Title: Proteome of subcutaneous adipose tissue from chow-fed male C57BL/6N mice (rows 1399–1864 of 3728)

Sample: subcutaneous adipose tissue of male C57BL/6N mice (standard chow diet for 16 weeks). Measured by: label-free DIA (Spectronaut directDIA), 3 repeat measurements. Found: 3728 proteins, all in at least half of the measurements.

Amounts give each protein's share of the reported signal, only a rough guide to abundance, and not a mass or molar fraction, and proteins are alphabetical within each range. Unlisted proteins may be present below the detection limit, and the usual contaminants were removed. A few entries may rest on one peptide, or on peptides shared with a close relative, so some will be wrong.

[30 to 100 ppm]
gene name,description
Aacs,Acetoacetyl-CoA synthetase
Abcd3,ATP-binding cassette sub-family D member 3
Ablim2,Actin-binding LIM protein 2
Acad10,Acyl-CoA dehydrogenase family member 10
Acot7,Cytosolic acyl coenzyme A thioester hydrolase
Acot9,"Acyl-coenzyme A thioesterase 9, mitochondrial"
Acss2,"Acetyl-coenzyme A synthetase, cytoplasmic"
Adhfe1,"Hydroxyacid-oxoacid transhydrogenase, mitochondrial"
Adprh,ADP-ribosylhydrolase ARH1
Adsl,Adenylosuccinate lyase
Afg2a,ATPase family gene 2 protein homolog A
Aifm2,Ferroptosis suppressor protein 1
Aldh3a1,"Aldehyde dehydrogenase, dimeric NADP-preferring"
Alg2,"Alpha-1,3/1,6-mannosyltransferase ALG2"
Ambp,Protein AMBP
Anp32b,Acidic leucine-rich nuclear phosphoprotein 32 family member B
Aox1,Aldehyde oxidase 1
Ap1m1,AP-1 complex subunit mu-1
Ap3m1,AP-3 complex subunit mu-1
Apex1,DNA repair nuclease/redox regulator APEX1
Aprt,Adenine phosphoribosyltransferase
Arpc5l,Actin-related protein 2/3 complex subunit 5-like protein
Asah1,Acid ceramidase
Asns,Asparagine synthetase [glutamine-hydrolyzing]
Aspa,Aspartoacylase
Atp2b1,Plasma membrane calcium-transporting ATPase 1
Atp5po,"ATP synthase peripheral stalk subunit OSCP, mitochondrial"
Atp6v0a1,V-type proton ATPase 116 kDa subunit a 1
Atp6v1e1,V-type proton ATPase subunit E 1
Avl9,Late secretory pathway protein AVL9 homolog
B2m,Beta-2-microglobulin
Bag6,Large proline-rich protein BAG6
Blmh,Bleomycin hydrolase
Bola1,BolA-like protein 1
Borcs5,BLOC-1-related complex subunit 5
Bphl,Serine hydrolase BPHL
Bub3,Mitotic checkpoint protein BUB3
C1qb,Complement C1q subcomponent subunit B
C1s1,Complement C1s-1 subcomponent
Cacnb1,Voltage-dependent L-type calcium channel subunit beta-1
Cacybp,Calcyclin-binding protein
Cadm4,Cell adhesion molecule 4
Calu,Calumenin
Camk2d,Calcium/calmodulin-dependent protein kinase type II subunit delta
Cap2,Adenylyl cyclase-associated protein 2
Caprin1,Caprin-1
Ccar1,Cell division cycle and apoptosis regulator protein 1
Ccdc124,Coiled-coil domain-containing protein 124
Ccdc22,Coiled-coil domain-containing protein 22
Ccdc25,Coiled-coil domain-containing protein 25
Ccdc6,Coiled-coil domain-containing protein 6
Cdc37,Hsp90 co-chaperone Cdc37
Cdh13,Cadherin-13
Cdh5,Cadherin-5
Ces3a,Carboxylesterase 3A
Chchd2,Coiled-coil-helix-coiled-coil-helix domain-containing protein 2
Chmp1a,Charged multivesicular body protein 1a
Clec10a,C-type lectin domain family 10 member A
Clic4,Chloride intracellular channel protein 4
Clip1,CAP-Gly domain-containing linker protein 1
Cltb,Clathrin light chain B
Cnbp,CCHC-type zinc finger nucleic acid binding protein
Cnpy3,Protein canopy homolog 3
Col4a1,Collagen alpha-1(IV) chain
Col5a2,Collagen alpha-2(V) chain
Commd10,COMM domain-containing protein 10
Copb1,Coatomer subunit beta
Cops8,COP9 signalosome complex subunit 8
Copz1,Coatomer subunit zeta-1
Coq3,"Ubiquinone biosynthesis O-methyltransferase, mitochondrial"
Coq6,"Ubiquinone biosynthesis monooxygenase COQ6, mitochondrial"
Cpne2,Copine-2
Creld1,Protein disulfide isomerase Creld1
Crkl,Crk-like protein
Csk,Tyrosine-protein kinase CSK
Cspg4,Chondroitin sulfate proteoglycan 4
Ctbs,Di-N-acetylchitobiase
Cth,Cystathionine gamma-lyase
Cul5,Cullin-5
Cwc15,Spliceosome-associated protein CWC15 homolog
Cyp4v2,Cytochrome P450 4V2
Dad1,Dolichyl-diphosphooligosaccharide--protein glycosyltransferase subunit DAD1
Dctn5,Dynactin subunit 5
Dcxr,L-xylulose reductase
Decr2,"Peroxisomal 2,4-dienoyl-CoA reductase [(3E)-enoyl-CoA-producing]"
Dgat1,Diacylglycerol O-acyltransferase 1
Dhrs7,Dehydrogenase/reductase SDR family member 7
Dhrs7b,Dehydrogenase/reductase SDR family member 7B
Dnaja3,"DnaJ homolog subfamily A member 3, mitochondrial"
Dnajc3,DnaJ homolog subfamily C member 3
Dpp7,Dipeptidyl peptidase 2
Dync1h1,Cytoplasmic dynein 1 heavy chain 1
Dync1i2,Cytoplasmic dynein 1 intermediate chain 2
Ehd4,EH domain-containing protein 4
Eif3a,Eukaryotic translation initiation factor 3 subunit A
Eif3e,Eukaryotic translation initiation factor 3 subunit E
Eif3h,Eukaryotic translation initiation factor 3 subunit H
Eif4a2,Eukaryotic initiation factor 4A-II
Eif4g1,Eukaryotic translation initiation factor 4 gamma 1
Eloc,Elongin-C
Emc2,ER membrane protein complex subunit 2
Emc8,ER membrane protein complex subunit 8
Endog,"Endonuclease G, mitochondrial"
Engase,Cytosolic endo-beta-N-acetylglucosaminidase
Enpep,Glutamyl aminopeptidase
Epdr1,Mammalian ependymin-related protein 1
Ephx1,Epoxide hydrolase 1
Eprs1,Bifunctional glutamate/proline--tRNA ligase
Eps15l1,Epidermal growth factor receptor substrate 15-like 1
Erap1,Endoplasmic reticulum aminopeptidase 1
Erh,Enhancer of rudimentary homolog
Ermp1,Endoplasmic reticulum metallopeptidase 1
F13b,Coagulation factor XIII B chain
Faf1,FAS-associated factor 1
Farsb,Phenylalanine--tRNA ligase beta subunit
Fbln1,Fibulin-1
Fbln2,Fibulin-2
Fcn1,Ficolin-1
Fkbp4,Peptidyl-prolyl cis-trans isomerase FKBP4
Fmo1,Flavin-containing monooxygenase 1
Fnta,Protein farnesyltransferase/geranylgeranyltransferase type-1 subunit alpha
Fut11,GDP-fucose protein O-fucosyltransferase 4
G3bp1,Ras GTPase-activating protein-binding protein 1
Gabbr1,Gamma-aminobutyric acid type B receptor subunit 1
Galk2,N-acetylgalactosamine kinase
Gatd1,Glutamine amidotransferase-like class 1 domain-containing protein 1
Gga1,ADP-ribosylation factor-binding protein GGA1
Git1,ARF GTPase-activating protein GIT1
Gmfb,Glia maturation factor beta
Gnai2,Guanine nucleotide-binding protein G(i) subunit alpha-2
Gnao1,Guanine nucleotide-binding protein G(o) subunit alpha
Gnmt,Glycine N-methyltransferase
Gphn,Gephyrin
Gpt2,Alanine aminotransferase 2
Grn,Progranulin
Gsdmd,Gasdermin-D
Gspt1,Eukaryotic peptide chain release factor GTP-binding subunit ERF3A
Gstt2,Glutathione S-transferase theta-2
Guk1,Guanylate kinase
Gusb,Beta-glucuronidase
H2-Aa,"H-2 class II histocompatibility antigen, A-B alpha chain"
H2-Q10,"H-2 class I histocompatibility antigen, Q10 alpha chain"
Hdhd2,Haloacid dehalogenase-like hydrolase domain-containing protein 2
Hebp1,Heme-binding protein 1
Hk2,Hexokinase-2
Hmga1,High mobility group protein HMG-I/HMG-Y
Hmgn2,Non-histone chromosomal protein HMG-17
Hnrnpdl,Heterogeneous nuclear ribonucleoprotein D-like
Hs1bp3,HCLS1-binding protein 3
Hsd17b12,Very-long-chain 3-oxoacyl-CoA reductase
Hsph1,Heat shock protein 105 kDa
Htra2,"Serine protease HTRA2, mitochondrial"
Ide,Insulin-degrading enzyme
Igkv5-48,Immunoglobulin kappa variable 5-48
Ilk,Scaffold protein ILK
Ipo5,Importin-5
Islr,Immunoglobulin superfamily containing leucine-rich repeat protein
Isoc2a,Isochorismatase domain-containing protein 2A
Itih1,Inter-alpha-trypsin inhibitor heavy chain H1
Itih3,Inter-alpha-trypsin inhibitor heavy chain H3
Jak1,Tyrosine-protein kinase JAK1
Jpt2,Jupiter microtubule associated homolog 2
Khk,Ketohexokinase
Klc1,Kinesin light chain 1
Klhl40,Kelch-like protein 40
Kpna3,Importin subunit alpha-4
Krt19,"Keratin, type I cytoskeletal 19"
L3hypdh,Trans-L-3-hydroxyproline dehydratase
Lamtor3,Ragulator complex protein LAMTOR3
Ldah,Lipid droplet-associated hydrolase
Ldhd,"Probable D-lactate dehydrogenase, mitochondrial"
Lgals2,Galectin-2
Lgals3bp,Galectin-3-binding protein
Lgmn,Legumain
Lima1,LIM domain and actin-binding protein 1
Lin7a,Protein lin-7 homolog A
Lin7c,Protein lin-7 homolog C
Lnpep,Leucyl-cystinyl aminopeptidase
Lpl,Lipoprotein lipase
Lrp1b,Low-density lipoprotein receptor-related protein 1B
Lsm12,Protein LSM12
Lyplal1,Lysophospholipase-like protein 1
Macf1,"Microtubule-actin cross-linking factor 1, isoforms 1/2/3/4"
Mal2,Protein MAL2
Man2c1,Alpha-mannosidase 2C1
Maoa,Amine oxidase [flavin-containing] A
Map1s,Microtubule-associated protein 1S
Map3k20,Mitogen-activated protein kinase kinase kinase 20
Mat1a,S-adenosylmethionine synthase isoform type-1
Matr3,Matrin-3
Mbl1,Mannose-binding protein A
Mcts1,Malignant T-cell-amplified sequence 1
Mecr,"Enoyl-[acyl-carrier-protein] reductase, mitochondrial"
Mettl26,Methyltransferase-like 26
Mical3,[F-actin]-monooxygenase MICAL3
Mlec,Malectin
Mmab,Corrinoid adenosyltransferase MMAB
Moap1,Modulator of apoptosis 1
Mpc1,Mitochondrial pyruvate carrier 1
Mtch2,Mitochondrial carrier homolog 2
Mtdh,Protein LYRIC
Mtfr1l,Mitochondrial fission regulator 1-like
Mtpn,Myotrophin
Mup18,Major urinary protein 18
Myl6,Myosin light polypeptide 6
Mypn,Myopalladin
Nae1,NEDD8-activating enzyme E1 regulatory subunit
Nap1l4,Nucleosome assembly protein 1-like 4
Napg,Gamma-soluble NSF attachment protein
Nck1,SH2/SH3 adapter protein Nck1
Ncstn,Nicastrin
Ndufa2,NADH dehydrogenase [ubiquinone] 1 alpha subcomplex subunit 2
Ndufa3,NADH dehydrogenase [ubiquinone] 1 alpha subcomplex subunit 3
Ndufa9,"NADH dehydrogenase [ubiquinone] 1 alpha subcomplex subunit 9, mitochondrial"
Ndufb10,NADH dehydrogenase [ubiquinone] 1 beta subcomplex subunit 10
Ndufb4,NADH dehydrogenase [ubiquinone] 1 beta subcomplex subunit 4
Ndufb8,"NADH dehydrogenase [ubiquinone] 1 beta subcomplex subunit 8, mitochondrial"
Necap1,Adaptin ear-binding coat-associated protein 1
Necap2,Adaptin ear-binding coat-associated protein 2
Nisch,Nischarin
Nmral1,NmrA-like family domain-containing protein 1
Nmt1,Glycylpeptide N-tetradecanoyltransferase 1
Nnt,"NAD(P) transhydrogenase, mitochondrial"
Nomo1,BOS complex subunit NOMO1
Nras,GTPase NRas
Nsfl1c,NSFL1 cofactor p47
Nudt3,Diphosphoinositol polyphosphate phosphohydrolase 1
Obscn,Obscurin
Otc,"Ornithine transcarbamylase, mitochondrial"
P01801,Ig heavy chain V-III region J606
P4ha1,Prolyl 4-hydroxylase subunit alpha-1
Pabpn1,Polyadenylate-binding protein 2
Pacsin1,Protein kinase C and casein kinase substrate in neurons protein 1
Paics,Bifunctional phosphoribosylaminoimidazole carboxylase/phosphoribosylaminoimidazole succinocarboxamide synthetase
Palm,Paralemmin-1
Papss2,Bifunctional 3'-phosphoadenosine 5'-phosphosulfate synthase 2
Pcyt2,Ethanolamine-phosphate cytidylyltransferase
Pdlim1,PDZ and LIM domain protein 1
Phldb1,Pleckstrin homology-like domain family B member 1
Picalm,Phosphatidylinositol-binding clathrin assembly protein
Pitpnb,Phosphatidylinositol transfer protein beta isoform
Plaa,Phospholipase A-2-activating protein
Pld3,5'-3' exonuclease PLD3
Pltp,Phospholipid transfer protein
Pmm2,Phosphomannomutase 2
Pmpca,Mitochondrial-processing peptidase subunit alpha
Polr2c,DNA-directed RNA polymerase II subunit RPB3
Ppa2,"Inorganic pyrophosphatase 2, mitochondrial"
Ppid,Peptidyl-prolyl cis-trans isomerase D
Ppih,Peptidyl-prolyl cis-trans isomerase H
Ppm1a,Protein phosphatase 1A
Ppm1b,Protein phosphatase 1B
Ppp2r5a,Serine/threonine-protein phosphatase 2A 56 kDa regulatory subunit alpha isoform
Ppt1,Palmitoyl-protein thioesterase 1
Prkar1a,cAMP-dependent protein kinase type I-alpha regulatory subunit
Prmt1,Protein arginine N-methyltransferase 1
Prune1,Exopolyphosphatase PRUNE1
Prxl2a,Peroxiredoxin-like 2A
Psmc2,26S proteasome regulatory subunit 7
Psme2,Proteasome activator complex subunit 2
Ptpn6,Tyrosine-protein phosphatase non-receptor type 6
Puf60,Poly(U)-binding-splicing factor PUF60
Pxn,Paxillin
Q8VE95,UPF0598 protein C8orf82 homolog
Rab21,Ras-related protein Rab-21
Rab5a,Ras-related protein Rab-5A
Rala,Ras-related protein Ral-A
Ralb,Ras-related protein Ral-B
Raly,RNA-binding protein Raly
Rap2c,Ras-related protein Rap-2c
Raver1,Ribonucleoprotein PTB-binding 1
Reep5,Receptor expression-enhancing protein 5
Retnla,Resistin-like alpha
Rpl12,Large ribosomal subunit protein uL11
Rpl17,Large ribosomal subunit protein uL22
Rpl30,Large ribosomal subunit protein eL30
Rpl38,Large ribosomal subunit protein eL38
Rpl5,Large ribosomal subunit protein uL18
Rpl7a,Large ribosomal subunit protein eL8
Rplp0,Large ribosomal subunit protein uL10
Rpn2,Dolichyl-diphosphooligosaccharide--protein glycosyltransferase subunit 2
Rps2,Small ribosomal subunit protein uS5
Rps25,Small ribosomal subunit protein eS25
Rps9,Small ribosomal subunit protein uS4
Rpusd4,"Pseudouridylate synthase RPUSD4, mitochondrial"
Rras2,Ras-related protein R-Ras2
RTRAF,"RNA transcription, translation and transport factor protein"
Sardh,"Sarcosine dehydrogenase, mitochondrial"
Sarnp,SAP domain-containing ribonucleoprotein
Scly,Selenocysteine lyase
Scrn3,Secernin-3
Sds,L-serine dehydratase/L-threonine deaminase
Sec11a,Signal peptidase complex catalytic subunit SEC11A
Sec22b,Vesicle-trafficking protein SEC22b
Sele,E-selectin
Septin4,Septin-4
Septin6,Septin-6
Serbp1,SERPINE1 mRNA-binding protein 1
Serpina6,Corticosteroid-binding globulin
Serpind1,Heparin cofactor 2
Serpinf1,Pigment epithelium-derived factor
Set,Protein SET
Sfxn1,Sideroflexin-1
Sfxn3,Sideroflexin-3
Sgcb,Beta-sarcoglycan
Sh3bgrl3,SH3 domain-binding glutamic acid-rich-like protein 3
Shmt1,"Serine hydroxymethyltransferase, cytosolic"
Siglec1,Sialoadhesin
Skp1,S-phase kinase-associated protein 1
Slc16a1,Monocarboxylate transporter 1
Slc25a1,"Tricarboxylate transport protein, mitochondrial"
Slc2a4,"Solute carrier family 2, facilitated glucose transporter member 4"
Slfn5,Schlafen family member 5
Smpd2,Sphingomyelin phosphodiesterase 2
Snrpb,Small nuclear ribonucleoprotein-associated protein B
Snrpd3,Small nuclear ribonucleoprotein Sm D3
Snx27,Sorting nexin-27
Ssr1,Translocon-associated protein subunit alpha
Stab1,Stabilin-1
Stac3,SH3 and cysteine-rich domain-containing protein 3
Stat1,Signal transducer and activator of transcription 1
Stoml2,"Stomatin-like protein 2, mitochondrial"
Strap,Serine-threonine kinase receptor-associated protein
Strn,Striatin
Strn3,Striatin-3
Stt3a,Dolichyl-diphosphooligosaccharide--protein glycosyltransferase subunit STT3A
Stub1,E3 ubiquitin-protein ligase CHIP
Sult1a1,Sulfotransferase 1A1
Sult1e1,Sulfotransferase 1E1
Sumf2,Inactive C-alpha-formylglycine-generating enzyme 2
Sumo2,Small ubiquitin-related modifier 2
Synpo2l,Synaptopodin 2-like protein
Sypl1,Synaptophysin-like protein 1
Tapbp,Tapasin
Tars1,"Threonine--tRNA ligase 1, cytoplasmic"
Tcea1,Transcription elongation factor A protein 1
Tecr,Very-long-chain enoyl-CoA reductase
Tgfbi,Transforming growth factor-beta-induced protein ig-h3
Thrsp,Thyroid hormone-inducible hepatic protein
Tmed10,Transmembrane emp24 domain-containing protein 10
Tmod3,Tropomodulin-3
Tns2,Tensin-2
Tns3,Tensin-3
Tomm70,Mitochondrial import receptor subunit TOM70
Tpm3,Tropomyosin alpha-3 chain
Tra2b,Transformer-2 protein homolog beta
Trappc12,Trafficking protein particle complex subunit 12
Trappc2l,Trafficking protein particle complex subunit 2-like protein
Ttll12,Tubulin--tyrosine ligase-like protein 12
U2af1,Splicing factor U2AF 35 kDa subunit
Uap1,UDP-N-acetylhexosamine pyrophosphorylase
Ubfd1,Ubiquitin domain-containing protein UBFD1
Ubtf,Nucleolar transcription factor 1
Uchl5,Ubiquitin carboxyl-terminal hydrolase isozyme L5
Ufd1,Ubiquitin recognition factor in ER-associated degradation protein 1
Ugt1a1,UDP-glucuronosyltransferase 1A1
Uox,Uricase
Usp14,Ubiquitin carboxyl-terminal hydrolase 14
Vac14,Protein VAC14 homolog
Vapa,Vesicle-associated membrane protein-associated protein A
Vars1,Valine--tRNA ligase
Vbp1,Prefoldin subunit 3
Vcan,Versican core protein
Vdac2,Non-selective voltage-gated ion channel VDAC2
Vil1,Villin-1
Vps13c,Intermembrane lipid transfer protein VPS13C
Wdr77,Methylosome protein WDR77
Wipf1,WAS/WASL-interacting protein family member 1
Yes1,Tyrosine-protein kinase Yes
Znf207,BUB3-interacting and GLEBS motif-containing protein ZNF207

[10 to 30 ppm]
gene,protein name
Aarsd1,Alanyl-tRNA editing protein Aarsd1
Adam3,A disintegrin and metallopeptidase domain 3
Agpat2,1-acyl-sn-glycerol-3-phosphate acyltransferase beta
Aimp1,Aminoacyl tRNA synthase complex-interacting multifunctional protein 1
Aip,AH receptor-interacting protein
Ap3s1,AP-3 complex subunit sigma-1
Arf6,ADP-ribosylation factor 6
Arhgap17,Rho GTPase-activating protein 17
Arl6ip5,PRA1 family protein 3
Arpc2,Actin-related protein 2/3 complex subunit 2
Bche,Cholinesterase
Brk1,Protein BRICK1
C1qa,Complement C1q subcomponent subunit A
C1qc,Complement C1q subcomponent subunit C
C1ra,Complement C1r-A subcomponent
Cand2,Cullin-associated NEDD8-dissociated protein 2
Ccdc9,Coiled-coil domain-containing protein 9
Chchd6,MICOS complex subunit Mic25
Chp1,Calcineurin B homologous protein 1
Cmas,N-acylneuraminate cytidylyltransferase
Cpt1b,"Carnitine O-palmitoyltransferase 1, muscle isoform"
Csf1r,Macrophage colony-stimulating factor 1 receptor
Cuta,Protein CutA
Czib,CXXC motif containing zinc binding protein
Deptor,DEP domain-containing mTOR-interacting protein
Dhrs1,Dehydrogenase/reductase SDR family member 1
Dhx15,ATP-dependent RNA helicase DHX15
Dnaja1,DnaJ homolog subfamily A member 1
Dnm1,Dynamin-1
Echdc2,"Enoyl-CoA hydratase domain-containing protein 2, mitochondrial"
Eif3d,Eukaryotic translation initiation factor 3 subunit D
Eif4a3,Eukaryotic initiation factor 4A-III
Eml1,Echinoderm microtubule-associated protein-like 1
Eppk1,Epiplakin
Exosc8,Exosome complex component RRP43
Fcgr2,Low affinity immunoglobulin gamma Fc region receptor II
Fcgrt,IgG receptor FcRn large subunit p51
Gltp,Glycolipid transfer protein
Gmps,GMP synthase [glutamine-hydrolyzing]
Hmbs,Porphobilinogen deaminase
Hpd,4-hydroxyphenylpyruvate dioxygenase
Hsd17b11,Estradiol 17-beta-dehydrogenase 11
Ifitm2,Interferon-induced transmembrane protein 2
Khdrbs1,"KH domain-containing, RNA-binding, signal transduction-associated protein 1"
Lancl1,Glutathione S-transferase LANCL1
Lgals9,Galectin-9
Man2b2,Epididymis-specific alpha-mannosidase
Map1b,Microtubule-associated protein 1B
Mgst3,"Glutathione S-transferase 3, mitochondrial"
Mindy1,Ubiquitin carboxyl-terminal hydrolase MINDY-1
Mlf1,Myeloid leukemia factor 1
Mtr,Methionine synthase
Mustn1,Musculoskeletal embryonic nuclear protein 1
Ndufa7,NADH dehydrogenase [ubiquinone] 1 alpha subcomplex subunit 7
Ndufb3,NADH dehydrogenase [ubiquinone] 1 beta subcomplex subunit 3
Nploc4,Nuclear protein localization protein 4 homolog
P01630,Ig kappa chain V-II region 7S34.1
P01674,Ig kappa chain V-III region PC 2154
P04940,Ig kappa chain V-VI region NQ2-17.4.1
P04945,Ig kappa chain V-VI region NQ2-6.1
Pacsin3,Protein kinase C and casein kinase II substrate protein 3
Pex5,Peroxisomal targeting signal 1 receptor
Phpt1,14 kDa phosphohistidine phosphatase
Plod3,Multifunctional procollagen lysine hydroxylase and glycosyltransferase LH3
Ppp2r1b,Serine/threonine-protein phosphatase 2A 65 kDa regulatory subunit A beta isoform
Prkca,Protein kinase C alpha type
Psmd1,26S proteasome non-ATPase regulatory subunit 1
Pspc1,Paraspeckle component 1
Ptbp2,Polypyrimidine tract-binding protein 2
Rab9a,Ras-related protein Rab-9A
Rap1gds1,Rap1 GTPase-GDP dissociation stimulator 1
Rbm5,RNA-binding protein 5
Rpl29,Large ribosomal subunit protein eL29
Rpl31,Large ribosomal subunit protein eL31
Rpl9,Large ribosomal subunit protein uL6
Rps10,Small ribosomal subunit protein eS10
Rtcb,RNA-splicing ligase RtcB homolog
Safb,Scaffold attachment factor B1
Sdr39u1,Epimerase family protein SDR39U1
Septin10,Septin-10
Septin5,Septin-5
Sh3kbp1,SH3 domain-containing kinase-binding protein 1
Slc25a24,Mitochondrial adenyl nucleotide antiporter SLC25A24
Slc29a1,Equilibrative nucleoside transporter 1
Snrpf,Small nuclear ribonucleoprotein F
Sparcl1,SPARC-like protein 1
Sumo1,Small ubiquitin-related modifier 1
Tbc1d17,TBC1 domain family member 17
Thnsl2,Threonine synthase-like 2
Tigar,"Fructose-2,6-bisphosphatase TIGAR"
Tjp1,Tight junction protein 1
Tkfc,Triokinase/FMN cyclase
Tlr13,Toll-like receptor 13
Tmed8,Protein TMED8
Tppp,Tubulin polymerization-promoting protein
Trdn,Triadin